Title: Mytilus galloprovincialis MGAL_10B042695 (Calponin-homology (CH) domain-containing protein) [A0A8B6EA34]

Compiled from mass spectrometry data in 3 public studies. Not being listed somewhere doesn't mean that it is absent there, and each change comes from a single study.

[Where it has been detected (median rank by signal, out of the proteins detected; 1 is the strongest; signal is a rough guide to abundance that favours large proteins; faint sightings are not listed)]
- hemocytes [rank 140 of 1100 (1 study)]
- gill [rank 630 of 3600 (1 study)]
- oocytes [rank 1600 of 2700 (1 study)]